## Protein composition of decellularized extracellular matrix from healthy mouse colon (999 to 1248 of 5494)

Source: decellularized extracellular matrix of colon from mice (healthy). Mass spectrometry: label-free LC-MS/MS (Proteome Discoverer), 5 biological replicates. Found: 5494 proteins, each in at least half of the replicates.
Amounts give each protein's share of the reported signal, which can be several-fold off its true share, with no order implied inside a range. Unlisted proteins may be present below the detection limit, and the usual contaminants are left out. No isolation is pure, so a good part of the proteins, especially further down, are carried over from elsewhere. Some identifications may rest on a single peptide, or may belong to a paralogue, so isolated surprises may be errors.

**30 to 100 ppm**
Symbol	Protein	Annotated in
Abca4	Retinal-specific phospholipid-transporting ATPase ABCA4	membrane and endoplasmic reticulum
Ablim1	Actin-binding LIM protein 1	cytoplasm and cytoskeleton
Acbd3	Golgi resident protein GCP60	Golgi and mitochondrion
Actr3	Actin-related protein 3	cytoplasm and cytoskeleton
Adh5	Alcohol dehydrogenase class-3	cytoplasm
Adnp	Activity-dependent neuroprotector homeobox protein	nucleus and chromosome
Afg1l	AFG1-like ATPase	mitochondrion
Afg2a	ATPase family gene 2 protein homolog A	cytoplasm and mitochondrion
Afg3l2	Mitochondrial inner membrane m-AAA protease component AFG3L2	mitochondrion
Agr2	Anterior gradient protein 2 homolog	secreted and endoplasmic reticulum
Aldoa	Fructose-bisphosphate aldolase A	cytoplasm and myofibril
Alpl	Alkaline phosphatase, tissue-nonspecific isozyme	cell membrane and extracellular vesicle membrane
Ambp	Protein AMBP	secreted and endoplasmic reticulum
Anp32b	Acidic leucine-rich nuclear phosphoprotein 32 family member B	nucleus
Anxa1	Annexin A1	nucleus and cytoplasm
Aoc1	Diamine oxidase [copper-containing]	secreted and extracellular space
Aoc3	Amine oxidase [copper-containing] 3	cell membrane
Ap2a2	AP-2 complex subunit alpha-2	cell membrane and membrane
Ap3m1	AP-3 complex subunit mu-1	Golgi and cytoplasmic vesicle membrane
Araf	Serine/threonine-protein kinase A-Raf	
Arfgap2	ADP-ribosylation factor GTPase-activating protein 2	cytoplasm and Golgi
Arhgap15	Rho GTPase-activating protein 15	cytoplasm and membrane
Arhgap22	Rho GTPase-activating protein 22	cytoplasm and nucleus
Arhgap30	Rho GTPase-activating protein 30	cytoplasmic vesicle
Arhgap6	Rho GTPase-activating protein 6	cytoplasm
Arhgef1	Rho guanine nucleotide exchange factor 1	cytoplasm and membrane
Arhgef15	Rho guanine nucleotide exchange factor 15	cell projection and dendrite
Arhgef40	Rho guanine nucleotide exchange factor 40	cytoplasm
Arpc1b	Actin-related protein 2/3 complex subunit 1B	cytoplasm and cytoskeleton
Atp1a1	Sodium/potassium-transporting ATPase subunit alpha-1	cell membrane and basolateral cell membrane
Atrx	Transcriptional regulator ATRX	nucleus and chromosome
Btk	Tyrosine-protein kinase BTK	cytoplasm and cell membrane
Btn2a2	Butyrophilin subfamily 2 member A2	membrane
Bzw1	eIF5-mimic protein 2	
C1qc	Complement C1q subcomponent subunit C	secreted and cell surface
C3	Complement C3	secreted and cell surface
Cacna2d1	Voltage-dependent calcium channel subunit alpha-2/delta-1	membrane and cell membrane
Caprin1	Caprin-1	cytoplasm and cytoplasmic ribonucleoprotein granule
Card19	Caspase recruitment domain-containing protein 19	endoplasmic reticulum and mitochondrion
Cc2d2a	Coiled-coil and C2 domain-containing protein 2A	cytoplasm and cytoskeleton
Cct8	T-complex protein 1 subunit theta	cytoplasm and cytoskeleton
Cd163	Scavenger receptor cysteine-rich type 1 protein M130	secreted and cell membrane
Cdh17	Cadherin-17	cell membrane
Celf1	CUGBP Elav-like family member 1	nucleus and cytoplasm
Cep250	Centrosome-associated protein CEP250	cytoplasm and perinuclear region
Cfl1	Cofilin-1	nucleus and cytoplasm
Cisd3	CDGSH iron-sulfur domain-containing protein 3, mitochondrial	mitochondrion
Clic4	Chloride intracellular channel protein 4	cytoplasm and cytoskeleton
Clint1	Clathrin interactor 1	cytoplasm and perinuclear region
Clip1	CAP-Gly domain-containing linker protein 1	cytoplasm and cytoskeleton
Coasy	Bifunctional coenzyme A synthase	cytoplasm and mitochondrion
Cog4	Conserved oligomeric Golgi complex subunit 4	cytoplasm and cytosol
Col28a1	Collagen alpha-1(XXVIII) chain	secreted and extracellular space
Col2a1	Collagen alpha-1(II) chain	secreted and extracellular space
Cotl1	Coactosin-like protein	cytoplasm and cytoskeleton
Creb1	Cyclic AMP-responsive element-binding protein 1	nucleus
Crtc3	CREB-regulated transcription coactivator 3	nucleus and cytoplasm
Cspg4	Chondroitin sulfate proteoglycan 4	cell membrane and apical cell membrane
Csrp2	Cysteine and glycine-rich protein 2	nucleus
Ctbp1	C-terminal-binding protein 1	cytoplasm and nucleus
Ctnnb1	Catenin beta-1	cytoplasm and nucleus
Ctps1	CTP synthase 1	cytoplasm and cytosol
Ctsb	Cathepsin B	lysosome and melanosome
Cyb5b	Cytochrome b5 type B	mitochondrion
Cyb5r1	NADH-cytochrome b5 reductase 1	membrane
Cyp7b1	Cytochrome P450 7B1	endoplasmic reticulum and microsome membrane
Dab2ip	Disabled homolog 2-interacting protein	cytoplasm and cell membrane
Dapk3	Death-associated protein kinase 3	nucleus and pml body
Dazap1	DAZ-associated protein 1	cytoplasm and nucleus
Dcaf7	DDB1- and CUL4-associated factor 7	cytoplasm and nucleus
Deptor	DEP domain-containing mTOR-interacting protein	lysosome
Dhx57	Putative ATP-dependent RNA helicase DHX57	
Dock6	Dedicator of cytokinesis protein 6	cytoplasm and perinuclear region
Dpep1	Dipeptidase 1	apical cell membrane and cell projection
Dpysl3	Dihydropyrimidinase-related protein 3	cytoplasm and cell projection
Dsg2	Desmoglein-2	cell membrane and cell junction
Dtnb	Dystrobrevin beta	cytoplasm and postsynaptic density
Ecm2	Extracellular matrix protein 2	secreted and extracellular space
Eef2k	Eukaryotic elongation factor 2 kinase	
Ehbp1l1	EH domain-binding protein 1-like protein 1	endosome and recycling endosome
Eif2s3x	Eukaryotic translation initiation factor 2 subunit 3, X-linked	cytoplasm and cytosol
Eif3c	Eukaryotic translation initiation factor 3 subunit C	cytoplasm
Eif3i	Eukaryotic translation initiation factor 3 subunit I	cytoplasm
Elp1	Elongator complex protein 1	cytoplasm and nucleus
Erc1	ELKS/Rab6-interacting/CAST family member 1	cytoplasm and cytoskeleton
Esrp1	Epithelial splicing regulatory protein 1	nucleus
Ethe1	Persulfide dioxygenase ETHE1, mitochondrial	cytoplasm and nucleus
Fbxl19	F-box/LRR-repeat protein 19	
Fen1	Flap endonuclease 1	nucleus and nucleolus
Fgd5	FYVE, RhoGEF and PH domain-containing protein 5	cytoplasm and cytoskeleton
Fgr	Tyrosine-protein kinase Fgr	cell membrane and cell projection
Flii	Protein flightless-1 homolog	nucleus and cytoplasm
Foxk1	Forkhead box protein K1	nucleus and cytoplasm
Fpr-rs7	Formyl peptide receptor-related sequence 7	membrane
Gatd3	Glutamine amidotransferase-like class 1 domain-containing protein 3, mitochondrial	mitochondrion
Gclm	Glutamate--cysteine ligase regulatory subunit	
Gimap4	GTPase IMAP family member 4	cytoplasm and cytosol
Gimap8	GTPase IMAP family member 8	endoplasmic reticulum and Golgi
Git2	ARF GTPase-activating protein GIT2	
Gnb2	Guanine nucleotide-binding protein G(I)/G(S)/G(T) subunit beta-2	cytoplasm and perinuclear region
Gnl3	Guanine nucleotide-binding protein-like 3	nucleus and nucleolus
Gnl3l	Guanine nucleotide-binding protein-like 3-like protein	nucleus and nucleolus
Golph3l	Golgi phosphoprotein 3-like	Golgi
Grn	Progranulin	secreted and lysosome
Gstm1	Glutathione S-transferase Mu 1	cytoplasm
Gstm5	Glutathione S-transferase Mu 5	cytoplasm
Gsto1	Glutathione S-transferase omega-1	cytoplasm and cytosol
Gtf3c1	General transcription factor 3C polypeptide 1	nucleus
H2-Eb1	H-2 class II histocompatibility antigen, E-B beta chain	membrane
Hgs	Hepatocyte growth factor-regulated tyrosine kinase substrate	cytoplasm and early endosome membrane
Hook2	Protein Hook homolog 2	cytoplasm and cytoskeleton
Hsd11b2	11-beta-hydroxysteroid dehydrogenase type 2	microsome and endoplasmic reticulum
Hsp90aa1	Heat shock protein HSP 90-alpha	nucleus and cytoplasm
Hspa12a	Heat shock 70 kDa protein 12A	cytoplasm and nucleus
Hspd1	60 kDa heat shock protein, mitochondrial	mitochondrion
Htra1	Serine protease HTRA1	cell membrane and secreted
Ina	Alpha-internexin	
Ipo5	Importin-5	cytoplasm and nucleus
Itih2	Inter-alpha-trypsin inhibitor heavy chain H2	secreted
Itsn2	Intersectin-2	cytoplasm
Jchain	Immunoglobulin J chain	secreted
Kif1c	Kinesin-like protein KIF1C	cytoplasm and cytoskeleton
Kif2a	Kinesin-like protein KIF2A	cytoplasm and cytoskeleton
Klc1	Kinesin light chain 1	cell projection and growth cone
Klc4	Kinesin light chain 4	cytoplasm and cytoskeleton
Krt18	Keratin, type I cytoskeletal 18	nucleus and cytoplasm
Krt7	Keratin, type II cytoskeletal 7	
Ldb1	LIM domain-binding protein 1	nucleus
Lect2	Leukocyte cell-derived chemotaxin-2	secreted
Letm1	Mitochondrial proton/calcium exchanger protein	mitochondrion
Lgals3	Galectin-3	cytoplasm and nucleus
Lgals8	Galectin-8	cytoplasmic vesicle and cytoplasm
Lig1	DNA ligase 1	nucleus
Lonp1	Lon protease homolog, mitochondrial	mitochondrion
Loxl2	Lysyl oxidase homolog 2	secreted and extracellular space
Lrrc17	Leucine-rich repeat-containing protein 17	secreted and extracellular space
Luzp1	Leucine zipper protein 1	cytoplasm and cytoskeleton
Ly6c1	Lymphocyte antigen 6C1	cell membrane
Man1b1	Endoplasmic reticulum mannosyl-oligosaccharide 1,2-alpha-mannosidase	endoplasmic reticulum
Map7d1	MAP7 domain-containing protein 1	cytoplasm and cytoskeleton
Mast4	Microtubule-associated serine/threonine-protein kinase 4	cytoplasm
Mcm7	DNA replication licensing factor MCM7	nucleus and chromosome
Mink1	Misshapen-like kinase 1	cytoplasm and postsynaptic density
Msh2	DNA mismatch repair protein Msh2	nucleus and chromosome
Msh6	DNA mismatch repair protein Msh6	nucleus and chromosome
Msn	Moesin	cell membrane and cytoplasm
Mtarc2	Mitochondrial amidoxime reducing component 2	mitochondrion and peroxisome
Myct1	Myc target protein 1	nucleus
Nacc1	Nucleus accumbens-associated protein 1	nucleus and cytoplasm
Nfs1	Cysteine desulfurase	mitochondrion
Nin	Ninein	cytoplasm and cytoskeleton
Nop58	Nucleolar protein 58	nucleus and nucleolus
Nosip	Nitric oxide synthase-interacting protein	cytoplasm and nucleus
Nt5e	5'-nucleotidase	cell membrane
Nub1	NEDD8 ultimate buster 1	nucleus
Nup98	Nuclear pore complex protein Nup98-Nup96	nucleus and nuclear pore complex
Ogt	UDP-N-acetylglucosamine--peptide N-acetylglucosaminyltransferase 110 kDa subunit	cytoplasm and nucleus
P10404	MLV-related proviral Env polyprotein	virion membrane and cell membrane
Pank4	4'-phosphopantetheine phosphatase	cytoplasm
Parp14	Protein mono-ADP-ribosyltransferase PARP14	nucleus and cytoplasm
Pdcd6	Programmed cell death protein 6	endoplasmic reticulum and cytoplasmic vesicle
Pdhb	Pyruvate dehydrogenase E1 component subunit beta, mitochondrial	mitochondrion
Pdlim1	PDZ and LIM domain protein 1	cytoplasm and cytoskeleton
Pelo	Protein pelota homolog	cytoplasm
Pfkm	ATP-dependent 6-phosphofructokinase, muscle type	cytoplasm and cell projection
Phf5a	PHD finger-like domain-containing protein 5A	nucleus
Phf6	PHD finger protein 6	nucleus and nucleolus
Phlda3	Pleckstrin homology-like domain family A member 3	cytoplasm and membrane
Picalm	Phosphatidylinositol-binding clathrin assembly protein	cell membrane and membrane
Plekha1	Pleckstrin homology domain-containing family A member 1	cytoplasm and cell membrane
Plekha2	Pleckstrin homology domain-containing family A member 2	cytoplasm and cell membrane
Plekhf1	Pleckstrin homology domain-containing family F member 1	nucleus and cytoplasm
Ppa1	Inorganic pyrophosphatase	cytoplasm
Ppp2cb	Serine/threonine-protein phosphatase 2A catalytic subunit beta isoform	cytoplasm and nucleus
Ppp6c	Serine/threonine-protein phosphatase 6 catalytic subunit	mitochondrion and cytoplasm
Prpf8	Pre-mRNA-processing-splicing factor 8	nucleus
Psmd13	26S proteasome non-ATPase regulatory subunit 13	
Ptk2b	Protein-tyrosine kinase 2-beta	cytoplasm and perinuclear region
Ptpn1	Tyrosine-protein phosphatase non-receptor type 1	endoplasmic reticulum
Ptpn6	Tyrosine-protein phosphatase non-receptor type 6	cytoplasm and nucleus
Ptpn9	Tyrosine-protein phosphatase non-receptor type 9	cytoplasm
Rab13	Ras-related protein Rab-13	cell membrane and cytoplasmic vesicle membrane
Rab32	Ras-related protein Rab-32	mitochondrion and cytoplasmic vesicle
Rab33b	Ras-related protein Rab-33B	Golgi and preautophagosomal structure membrane
Rhot1	Mitochondrial Rho GTPase 1	mitochondrion
Rnf214	RING finger protein 214	
Rpl22	Large ribosomal subunit protein eL22	cytoplasm
Rpl30	Large ribosomal subunit protein eL30	cytoplasm
Rpl36	Large ribosomal subunit protein eL36	cytoplasm and cytosol
Rpl37	Large ribosomal subunit protein eL37	cytoplasm
Rsu1	Ras suppressor protein 1	
Ruvbl1	RuvB-like 1	nucleus and nucleoplasm
Sar1b	Small COPII coat GTPase SAR1B	endoplasmic reticulum and Golgi
Sbds	Ribosome maturation protein SBDS	cytoplasm and nucleus
Sbf2	Myotubularin-related protein 13	cytoplasm and perinuclear region
Scyl1	N-terminal kinase-like protein	cytoplasm and cytoskeleton
Sec16a	Protein transport protein Sec16A	endoplasmic reticulum and Golgi
Sec22b	Vesicle-trafficking protein SEC22b	endoplasmic reticulum and Golgi
Septin1	Septin-1	cytoplasm and cytoskeleton
Septin2	Septin-2	cytoplasm and cytoskeleton
Sgcd	Delta-sarcoglycan	cell membrane and sarcolemma
Sin3a	Paired amphipathic helix protein Sin3a	nucleus and nucleolus
Slc25a12	Electrogenic aspartate/glutamate antiporter SLC25A12, mitochondrial	mitochondrion
Smad2	Mothers against decapentaplegic homolog 2	cytoplasm and nucleus
Smpd2	Sphingomyelin phosphodiesterase 2	cell membrane
Snrpb	Small nuclear ribonucleoprotein-associated protein B	cytoplasm and cytosol
Snrpd3	Small nuclear ribonucleoprotein Sm D3	cytoplasm and cytosol
Snrpf	Small nuclear ribonucleoprotein F	cytoplasm and cytosol
Snx27	Sorting nexin-27	early endosome membrane and cytoplasm
Sp1	Transcription factor Sp1	nucleus and cytoplasm
Sqstm1	Sequestosome-1	cytoplasmic vesicle and autophagosome
Srp54	Signal recognition particle subunit SRP54	nucleus and cytoplasm
Srp68	Signal recognition particle subunit SRP68	cytoplasm and nucleus
Srsf10	Serine/arginine-rich splicing factor 10	nucleus
Srsf3	Serine/arginine-rich splicing factor 3	nucleus and cytoplasm
Srsf6	Serine/arginine-rich splicing factor 6	nucleus
Stat2	Signal transducer and activator of transcription 2	cytoplasm and nucleus
Stat6	Signal transducer and transcription activator 6	cytoplasm and nucleus
Stau1	Double-stranded RNA-binding protein Staufen homolog 1	cytoplasm and rough endoplasmic reticulum
Stk38	Serine/threonine-protein kinase 38	nucleus and cytoplasm
Ston1	Stonin-1	cytoplasm and membrane
Surf4	Surfeit locus protein 4	endoplasmic reticulum and Golgi
Tead3	Transcriptional enhancer factor TEF-5	nucleus
Tmem201	Transmembrane protein 201	nucleus
Tmem209	Transmembrane protein 209	membrane and nucleus
Tnpo1	Transportin-1	cytoplasm and nucleus
Tomm70	Mitochondrial import receptor subunit TOM70	mitochondrion
Tor4a	Torsin-4A	membrane
Traf2	TNF receptor-associated factor 2	cytoplasm
Traf3ip2	E3 ubiquitin ligase TRAF3IP2	
Ufl1	E3 UFM1-protein ligase 1	endoplasmic reticulum and cytoplasm
Ugdh	UDP-glucose 6-dehydrogenase	
Unc45a	Protein unc-45 homolog A	cytoplasm and perinuclear region
Uqcrc1	Cytochrome b-c1 complex subunit 1, mitochondrial	mitochondrion
Uqcrc2	Cytochrome b-c1 complex subunit 2, mitochondrial	mitochondrion
Vps36	Vacuolar protein-sorting-associated protein 36	cytoplasm and endosome
Vps4a	Vacuolar protein sorting-associated protein 4A	late endosome membrane and midbody
Vps4b	Vacuolar protein sorting-associated protein 4B	late endosome membrane
Wdfy3	WD repeat and FYVE domain-containing protein 3	nucleus and cytoplasm
Wdr37	WD repeat-containing protein 37	cytoplasm and nucleus
Wfs1	Wolframin	endoplasmic reticulum and cytoplasmic vesicle
Wrnip1	ATPase WRNIP1	nucleus and cytoplasm
Xylt1	Xylosyltransferase 1	Golgi
Ywhae	14-3-3 protein epsilon	nucleus and cytoplasm
Ywhaz	14-3-3 protein zeta/delta	cytoplasm and melanosome
Yy1	Transcriptional repressor protein YY1	nucleus and cytoplasm
Zc3h14	Zinc finger CCCH domain-containing protein 14	nucleus
Zeb2	Zinc finger E-box-binding homeobox 2	nucleus and chromosome
Zfpl1	Zinc finger protein-like 1	Golgi
Zyx	Zyxin	cytoplasm and cytoskeleton